Equus caballus PSME1 (Proteasome activator complex subunit 1) [A0A9L0RIQ9]

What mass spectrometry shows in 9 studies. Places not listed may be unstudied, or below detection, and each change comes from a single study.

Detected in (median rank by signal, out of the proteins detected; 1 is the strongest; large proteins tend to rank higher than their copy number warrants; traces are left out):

• endometrium [rank 180 of 2000 (1 study)]
• superficial digital flexor tendon [rank 490 of 4600 (1 study)]
• common digital extensor tendon [rank 550 of 3800 (1 study)]
• myofibroblasts [rank 540 of 3200 (1 study)]
• deep digital flexor tendon [rank 600 of 3900 (1 study)]
• yolk sac fluid [rank 430 of 660 (1 study)]
• synovial fluid [rank 470 of 670 (1 study)]
• articular cartilage [rank 1000 of 3000 (1 study)]
• left atrium [rank 1100 of 3100 (3 studies, 980 to 1300)]
• right atrium [rank 1300 of 3900 (2 studies, 1300 to 1400)]
• right ventricle [rank 1500 of 4600 (1 study)]
• left ventricle [rank 1400 of 3600 (2 studies, 1300 to 1600)]